SLC25A21, Uncharacterized protein, Gallus gallus

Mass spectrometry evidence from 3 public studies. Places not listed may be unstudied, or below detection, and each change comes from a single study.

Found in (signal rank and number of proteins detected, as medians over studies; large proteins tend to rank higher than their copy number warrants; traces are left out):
* liver — #2200 of 5300 (1 study)
* midbrain — #3000 of 5800 (1 study)

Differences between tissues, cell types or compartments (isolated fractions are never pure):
* migrasomes (collagen) vs cell body [Gallus gallus embryo cells]: 1.8-fold higher (n=3)
* migrasomes (trypsin) vs cell body [Gallus gallus embryo cells]: 2.2-fold higher (n=2)